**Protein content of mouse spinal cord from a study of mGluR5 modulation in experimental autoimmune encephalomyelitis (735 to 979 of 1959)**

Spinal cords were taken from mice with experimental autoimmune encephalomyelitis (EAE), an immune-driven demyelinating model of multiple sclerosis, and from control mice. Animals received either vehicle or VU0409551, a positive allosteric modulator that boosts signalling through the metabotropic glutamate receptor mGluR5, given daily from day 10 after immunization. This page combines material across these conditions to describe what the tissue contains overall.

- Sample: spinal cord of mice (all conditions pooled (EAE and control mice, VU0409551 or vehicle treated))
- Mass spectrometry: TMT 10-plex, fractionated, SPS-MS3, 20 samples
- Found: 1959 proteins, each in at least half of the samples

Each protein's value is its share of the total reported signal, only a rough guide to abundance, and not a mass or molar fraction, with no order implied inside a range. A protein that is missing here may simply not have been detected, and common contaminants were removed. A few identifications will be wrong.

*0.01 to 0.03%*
- Lysophosphatidylserine lipase ABHD12 (Abhd12) [Q99LR1]
- Complex I assembly factor ACAD9, mitochondrial (Acad9) [Q8JZN5]
- Short/branched chain specific acyl-CoA dehydrogenase, mitochondrial (Acadsb) [Q9DBL1]
- Acyl-coenzyme A thioesterase 2, mitochondrial (Acot2) [Q9QYR9]
- Acyl-coenzyme A thioesterase 9, mitochondrial (Acot9/Acot10) [Q9R0X4]
- Long-chain-fatty-acid--CoA ligase 1 (Acsl1) [P41216]
- Alpha-centractin (Actr1a) [P61164]
- Acylphosphatase-1 (Acyp1) [P56376]
- Disintegrin and metalloproteinase domain-containing protein 22 (Adam22) [Q9R1V6]
- Disintegrin and metalloproteinase domain-containing protein 23 (Adam23) [Q9R1V7]
- Alcohol dehydrogenase class-3 (Adh5) [P28474]
- ADP-ribosylhydrolase ARH1 (Adprh) [P54923]
- Mitochondrial inner membrane m-AAA protease component AFG3L2 (Afg3l2) [Q8JZQ2]
- 1-acyl-sn-glycerol-3-phosphate acyltransferase gamma (Agpat3) [Q9D517]
- Adenylate kinase 4, mitochondrial (Ak4) [Q9WUR9]
- Aldose reductase-related protein 2 (Akr1b8) [P45377]
- Aldehyde dehydrogenase family 3 member A2 (Aldh3a2) [P47740]
- Annexin A7 (Anxa7) [Q07076]
- AP-1 complex subunit gamma-1 (Ap1g1) [P22892]
- AP-2 complex subunit sigma (Ap2s1) [P62743]
- Aquaporin-4 (Aqp4) [P55088]
- Actin-related protein 2/3 complex subunit 1A (Arpc1a) [Q9R0Q6]
- Actin-related protein 2/3 complex subunit 2 (Arpc2) [Q9CVB6]
- Actin-related protein 2/3 complex subunit 5-like protein (Arpc5l) [Q9D898]
- Argininosuccinate synthase (Ass1) [P16460]
- Outer mitochondrial transmembrane helix translocase (Atad1) [Q9D5T0]
- ATP synthase F(0) complex subunit j, mitochondrial (Atp5mj) [P56379]
- Ataxin-10 (Atxn10) [P28658]
- Biliverdin reductase A (Blvra) [Q9CY64]
- Basigin (Bsg) [P18572]
- Cell adhesion molecule 4 (Cadm4) [Q8R464]
- Calcium/calmodulin-dependent protein kinase type II subunit delta (Camk2d) [Q6PHZ2]
- F-actin-capping protein subunit beta (Capzb) [P47757]
- Cyclin-dependent kinase 5 (Cdk5) [P49615]
- Charged multivesicular body protein 4b (Chmp4b/Chmp4c) [Q9D8B3]
- Cysteine and histidine-rich domain-containing protein 1 (Chordc1) [Q9D1P4]
- Cytoskeleton-associated protein 5 (Ckap5) [A2AGT5]
- CLIP-associating protein 2 (Clasp2) [Q8BRT1]
- Calponin-3 (Cnn3) [Q9DAW9]
- CB1 cannabinoid receptor-interacting protein 1 (Cnrip1) [Q5M8N0]
- Coatomer subunit beta (Copb1) [Q9JIF7]
- COP9 signalosome complex subunit 4 (Cops4) [O88544]
- Coronin-1A (Coro1a) [O89053]
- Coactosin-like protein (Cotl1) [Q9CQI6]
- Crk-like protein (Crkl) [P47941]
- Cystatin-B (Cstb) [Q62426]
- Catenin alpha-2 (Ctnna2) [Q61301]
- NADH-cytochrome b5 reductase 3 (Cyb5r3) [Q9DCN2]
- Lanosterol 14-alpha demethylase (Cyp51a1) [Q8K0C4]
- Serine/threonine-protein kinase DCLK1 (Dclk1) [Q9JLM8]
- Dynactin subunit 4 (Dctn4) [Q8CBY8]
- Putative hydrolase DDAH2 (Ddah2) [Q99LD8]
- DNA damage-binding protein 1 (Ddb1) [Q3U1J4]
- ATP-dependent RNA helicase DDX3X (Ddx3x/D1Pas1/Ddx3y) [Q62167]
- Dehydrogenase/reductase SDR family member 1 (Dhrs1) [Q99L04]
- Dedicator of cytokinesis protein 7 (Dock7) [Q8R1A4]
- Dynein light chain roadblock-type 1 (Dynlrb1) [P62627]
- Ethylmalonyl-CoA decarboxylase (Echdc1) [Q9D9V3]
- Elongation factor 1-delta (Eef1d) [P57776]
- EH domain-containing protein 3 (Ehd3) [Q9QXY6]
- Eukaryotic initiation factor 4A-II (Eif4a2) [P10630]
- Eukaryotic translation initiation factor 4 gamma 1 (Eif4g1) [Q6NZJ6]
- ELAV-like protein 2 (Elavl2/Elavl3) [Q60899]
- Echinoderm microtubule-associated protein-like 1 (Eml1) [Q05BC3]
- Echinoderm microtubule-associated protein-like 2 (Eml2) [Q7TNG5]
- Epoxide hydrolase 1 (Ephx1) [Q9D379]
- Erlin-2 (Erlin2/Erlin1) [Q8BFZ9]
- Endoplasmic reticulum resident protein 29 (Erp29) [P57759]
- Fumarylacetoacetase (Fah) [P35505]
- Oxaloacetate tautomerase Fahd2a, mitochondrial (Fahd2a) [Q3TC72]
- Phenylalanine--tRNA ligase alpha subunit (Farsa) [Q8C0C7]
- Phenylalanine--tRNA ligase beta subunit (Farsb) [Q9WUA2]
- Ubiquitin-like FUBI-ribosomal protein eS30 fusion protein (Fau) [P62862]
- F-box only protein 2 (Fbxo2) [Q80UW2]
- Peptidyl-prolyl cis-trans isomerase FKBP4 (Fkbp4) [P30416]
- Neutral alpha-glucosidase AB (Ganab) [Q8BHN3]
- Guanine nucleotide-binding protein G(z) subunit alpha (Gnaz) [O70443]
- Guanine nucleotide-binding protein G(I)/G(S)/G(T) subunit beta-2 (Gnb2) [P62880]
- Neuronal membrane glycoprotein M6-a (Gpm6a) [P35802]
- Glutathione S-transferase Mu 5 (Gstm5) [P48774]
- Maleylacetoacetate isomerase (Gstz1) [Q9WVL0]
- Histone H1.5 (H1-5) [P43276]
- Hydroxyacylglutathione hydrolase, mitochondrial (Hagh) [Q99KB8]
- Vigilin (Hdlbp) [Q8VDJ3]
- 3-hydroxyisobutyrate dehydrogenase, mitochondrial (Hibadh) [Q99L13]
- Heterogeneous nuclear ribonucleoproteins C1/C2 (Hnrnpc) [Q9Z204]
- Heterogeneous nuclear ribonucleoprotein L (Hnrnpl) [Q8R081]
- Heterogeneous nuclear ribonucleoprotein M (Hnrnpm) [Q9D0E1]
- Heterochromatin protein 1-binding protein 3 (Hp1bp3) [Q3TEA8]
- Estradiol 17-beta-dehydrogenase 11 (Hsd17b11) [Q9EQ06]
- Hypoxia up-regulated protein 1 (Hyou1) [Q9JKR6]
- IQ motif and SEC7 domain-containing protein 1 (Iqsec1) [Q8R0S2]
- Isochorismatase domain-containing protein 2A (Isoc2a) [P85094]
- Kinesin-like protein KIF1A (Kif1a) [P33173]
- Kinesin light chain 2 (Klc2) [O88448]
- Laminin subunit gamma-1 (Lamc1) [P02468]
- LanC-like protein 2 (Lancl2) [Q9JJK2]
- Galectin-3 (Lgals3) [P16110]
- Galectin-related protein (Lgalsl) [Q8VED9]
- Lethal(2) giant larvae protein homolog 1 (Llgl1) [Q80Y17]
- Prolow-density lipoprotein receptor-related protein 1 (Lrp1) [Q91ZX7]
- Leucine-rich repeat-containing protein 59 (Lrrc59) [Q922Q8]
- Core histone macro-H2A.2 (Macroh2a2) [Q8CCK0]
- Amine oxidase [flavin-containing] B (Maob) [Q8BW75]
- Dual specificity mitogen-activated protein kinase kinase 4 (Map2k4) [P47809]
- MAP7 domain-containing protein 2 (Map7d2) [A2AG50]
- Microtubule-associated protein RP/EB family member 1 (Mapre1) [Q61166]
- Myristoylated alanine-rich C-kinase substrate (Marcks) [P26645]
- S-adenosylmethionine synthase isoform type-2 (Mat2a) [Q3THS6]
- Macrophage migration inhibitory factor (Mif) [P34884]
- Misshapen-like kinase 1 (Mink1) [Q9JM52]
- Myelin-associated oligodendrocyte basic protein (Mobp) [Q9D2P8]
- Mitochondrial pyruvate carrier 2 (Mpc2) [Q9D023]
- Large ribosomal subunit protein bL12m (Mrpl12) [Q9DB15]
- Moesin (Msn) [P26041]
- S-methyl-5'-thioadenosine phosphorylase (Mtap) [Q9CQ65]
- Mitochondrial carrier homolog 1 (Mtch1) [Q791T5]
- Myosin-1 (Myh1) [Q5SX40]
- Myosin-14 (Myh14) [Q6URW6]
- Myosin light chain 1/3, skeletal muscle isoform (Myl1) [P05977]
- Nucleosome assembly protein 1-like 1 (Nap1l1) [P28656]
- Nucleosome assembly protein 1-like 5 (Nap1l5) [Q9JJF0]
- Alpha-soluble NSF attachment protein (Napa) [Q9DB05]
- NCK-interacting protein with SH3 domain (Nckipsd) [Q9ESJ4]
- NADH dehydrogenase [ubiquinone] 1 alpha subcomplex subunit 2 (Ndufa2) [Q9CQ75]
- Acyl carrier protein, mitochondrial (Ndufab1) [Q9CR21]
- LIM zinc-binding domain-containing Nebulette (Nebl) [Q9DC07]
- Ubiquitin-like protein NEDD8 (Nedd8) [P29595]
- Nucleophosmin (Npm1) [Q61937]
- Neuronal cell adhesion molecule (Nrcam) [Q810U4]
- Neurotrimin (Ntm) [Q99PJ0]
- Ornithine aminotransferase, mitochondrial (Oat) [P29758]
- UDP-N-acetylglucosamine--peptide N-acetylglucosaminyltransferase 110 kDa subunit (Ogt) [Q8CGY8]
- Phosphofurin acidic cluster sorting protein 2 (Pacs2) [Q3V3Q7]
- Platelet-activating factor acetylhydrolase IB subunit alpha1 (Pafah1b3) [Q61205]
- Protein PALS2 (Pals2) [Q9JLB0]
- Propionyl-CoA carboxylase beta chain, mitochondrial (Pccb) [Q99MN9]
- Calmodulin regulator protein PCP4 (Pcp4) [P63054]
- Programmed cell death protein 5 (Pdcd5) [P56812]
- Chronophin (Pdxp) [P60487]
- Prefoldin subunit 6 (Pfdn6) [Q03958]
- ATP-dependent 6-phosphofructokinase, liver type (Pfkl) [P12382]
- 6-phosphogluconolactonase (Pgls) [Q9CQ60]
- Peptidyl-prolyl cis-trans isomerase NIMA-interacting 1 (Pin1) [Q9QUR7]
- Phosphatidylinositol 5-phosphate 4-kinase type-2 alpha (Pip4k2a) [O70172]
- Pyridoxal phosphate homeostasis protein (Plpbp) [Q9Z2Y8]
- Plexin-A4 (Plxna4) [Q80UG2]
- Myelin P2 protein (Pmp2) [P24526]
- Protein phosphatase 1F (Ppm1f) [Q8CGA0]
- Protein phosphatase inhibitor 2 (Ppp1r2) [Q9DCL8]
- Protein phosphatase 1 regulatory subunit 7 (Ppp1r7) [Q3UM45]
- cAMP-dependent protein kinase catalytic subunit beta (Prkacb) [P68181]
- cAMP-dependent protein kinase type I-alpha regulatory subunit (Prkar1a) [Q9DBC7]
- Protein kinase C beta type (Prkcb) [P68404]
- Proteasome subunit alpha type-1 (Psma1) [Q9R1P4]
- Proteasome subunit alpha type-7 (Psma7) [Q9Z2U0]
- 26S proteasome regulatory subunit 6B (Psmc4) [P54775]
- 26S proteasome non-ATPase regulatory subunit 5 (Psmd5) [Q8BJY1]
- Paraspeckle component 1 (Pspc1) [Q8R326]
- KH domain-containing RNA-binding protein QKI (Qki) [Q9QYS9]
- Rab3 GTPase-activating protein non-catalytic subunit (Rab3gap2) [Q8BMG7]
- Small ribosomal subunit protein RACK1 (Rack1) [P68040]
- UV excision repair protein RAD23 homolog B (Rad23b) [P54728]
- Ras-related protein Rap-2b (Rap2b) [P61226]
- Rho-related GTP-binding protein RhoG (Rhog) [P84096]
- Mitochondrial Rho GTPase 1 (Rhot1) [Q8BG51]
- Ribonuclease inhibitor (Rnh1) [Q91VI7]
- Large ribosomal subunit protein eL13 (Rpl13) [P47963]
- Large ribosomal subunit protein eL20 (Rpl18a) [P62717]
- Large ribosomal subunit protein uL24 (Rpl26) [P61255]
- Large ribosomal subunit protein uL15 (Rpl27a) [P14115]
- Large ribosomal subunit protein eL32 (Rpl32) [P62911]
- Large ribosomal subunit protein eL33 (Rpl35a) [O55142]
- Large ribosomal subunit protein uL18 (Rpl5) [P47962]
- Small ribosomal subunit protein uS8 (Rps15a) [P62245]
- Small ribosomal subunit protein uS10 (Rps20) [P60867]
- Small ribosomal subunit protein uS2 (Rpsa) [P14206]
- Ras-related protein R-Ras (Rras) [P10833]
- RNA transcription, translation and transport factor protein (RTRAF) [Q9CQE8]
- Protein S100-A6 (S100a6) [P14069]
- Sorting and assembly machinery component 50 homolog (Samm50) [Q8BGH2]
- Secretory carrier-associated membrane protein 5 (Scamp5) [Q9JKD3]
- Sterol carrier protein 2 (Scp2) [P32020]
- Secernin-1 (Scrn1) [Q9CZC8]
- SEC14-like protein 2 (Sec14l2) [Q99J08]
- Septin-6 (Septin6) [Q9R1T4]
- Serpin B6 (Serpinb6) [Q60854]
- Sideroflexin-3 (Sfxn3) [Q91V61]
- Vesicular glutamate transporter 2 (Slc17a6) [Q8BLE7]
- Solute carrier family 2, facilitated glucose transporter member 1 (Slc2a1) [P17809]
- Sodium- and chloride-dependent GABA transporter 1 (Slc6a1) [P31648]
- Sodium/hydrogen exchanger 1 (Slc9a1) [Q61165]
- Sorting nexin-3 (Snx3) [O70492]
- SPARC-like protein 1 (Sparcl1) [P70663]
- SRC kinase signaling inhibitor 1 (Srcin1) [Q9QWI6]
- Sorcin (Sri) [Q6P069]
- Spermidine synthase (Srm) [Q64674]
- Syntaxin-binding protein 3 (Stxbp3) [Q60770]
- Protein SGT1 homolog (Sugt1) [Q9CX34]
- Heterogeneous nuclear ribonucleoprotein Q (Syncrip) [Q7TMK9]
- Thimet oligopeptidase (Thop1) [Q8C1A5]
- Mitochondrial import inner membrane translocase subunit Tim13 (Timm13) [P62075]
- Tight junction protein 2 (Tjp2) [Q9Z0U1]
- Thymosin beta-4 (Tmsb4x) [P20065]
- Mitochondrial import receptor subunit TOM34 (Tomm34) [Q9CYG7]
- Tropomyosin alpha-1 chain (Tpm1) [P58771]
- Tripartite motif-containing protein 2 (Trim2) [Q9ESN6]
- Tubulin alpha-1A chain (Tuba1a/Tuba3a) [P68369]
- Tubulin beta-2B chain (Tubb2b) [Q9CWF2]
- Thioredoxin reductase 1, cytoplasmic (Txnrd1) [Q9JMH6]
- NEDD8-conjugating enzyme Ubc12 (Ube2m) [P61082]
- Valine--tRNA ligase (Vars1) [Q9Z1Q9]
- Versican core protein (Vcan) [Q62059]
- Vacuolar protein sorting-associated protein 29 (Vps29) [Q9QZ88]
- von Willebrand factor A domain-containing protein 5A (Vwa5a) [Q99KC8]
- Xaa-Pro aminopeptidase 1 (Xpnpep1) [Q6P1B1]

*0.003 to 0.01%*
- Active breakpoint cluster region-related protein (Abr) [Q5SSL4]
- 3-ketoacyl-CoA thiolase A, peroxisomal (Acaa1a/Acaa1b) [Q921H8]
- GTP:AMP phosphotransferase AK3, mitochondrial (Ak3) [Q9WTP7]
- Aflatoxin B1 aldehyde reductase member 2 (Akr7a2) [Q8CG76]
- Ubiquinone biosynthesis monooxygenase COQ6, mitochondrial (Coq6) [Q8R1S0]
- CYFIP-related Rac1 interactor B (Cyrib) [Q921M7]
- Spliceosome RNA helicase Ddx39b (Ddx39b/Ddx39a) [Q9Z1N5]
- Eukaryotic translation initiation factor 4B (Eif4b) [Q8BGD9]
- Guanine nucleotide-binding protein G(i) subunit alpha-1 (Gnai1) [B2RSH2]
- Histone H1.4 (H1-4) [P43274]
- Voltage-gated potassium channel KCNC3 (Kcnc3) [Q63959]
- ATP-sensitive inward rectifier potassium channel 10 (Kcnj10) [Q9JM63]
- Kinesin light chain 1 (Klc1) [O88447]
- Neural cell adhesion molecule L1 (L1cam) [P11627]
- Acyl-protein thioesterase 2 (Lypla2) [Q9WTL7]
- Myosin regulatory light chain 12B (Myl12b) [Q3THE2]
- Asparagine--tRNA ligase, cytoplasmic (Nars1) [Q8BP47]
- Diphosphoinositol polyphosphate phosphohydrolase 1 (Nudt3) [Q9JI46]
- Serine/threonine-protein kinase PAK 1 (Pak1) [O88643]
- Prefoldin subunit 2 (Pfdn2) [O70591]
- NADPH--cytochrome P450 reductase (Por) [P37040]
- Serine/threonine-protein phosphatase PP1-beta catalytic subunit (Ppp1cb) [P62141]
- Rap1 GTPase-activating protein 1 (Rap1gap) [A2ALS5]
- Large ribosomal subunit protein uL11 (Rpl12) [P35979]
- Large ribosomal subunit protein eL30 (Rpl30) [P62889]
- Scaffold attachment factor B1 (Safb/Safb2) [D3YXK2]
- Synaptogyrin-3 (Syngr3) [Q8R191]
- Tubulin-folding cofactor B (Tbcb) [Q9D1E6]
- Synaptobrevin homolog YKT6 (Ykt6) [Q9CQW1]